**PBANKA_0311800 – acyl-CoA synthetase, putative, Plasmodium berghei**

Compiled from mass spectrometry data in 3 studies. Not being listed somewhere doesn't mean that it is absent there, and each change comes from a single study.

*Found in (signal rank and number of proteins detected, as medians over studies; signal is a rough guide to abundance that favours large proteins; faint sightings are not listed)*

• schizonts	rank 250 of 1800 (1 study)
• zygotes	rank 500 of 1200 (1 study)

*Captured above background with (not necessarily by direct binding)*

• mCherry-PP1c pull-down vs wild-type control pull-down [anti-RFP pull-downs from Plasmodium berghei ANKA schizonts]: 3.1× (n=5)